Epididymis luminal protein 32 (HEL32) in Homo sapiens [V9HWA6]

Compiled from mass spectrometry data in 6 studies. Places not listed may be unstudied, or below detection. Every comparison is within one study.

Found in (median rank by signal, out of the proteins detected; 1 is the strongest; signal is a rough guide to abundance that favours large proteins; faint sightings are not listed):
  coronary artery smooth muscle cells	rank 220 of 3600 (2 studies, 210 to 220)
  hTERT-BJ-5ta fibroblasts	rank 290 of 2300 (1 study)
  craniopharyngioma	rank 810 of 5300 (1 study)
  mitral valve	rank 440 of 780 (1 study)
  T2 cells	rank 2500 of 4700 (1 study)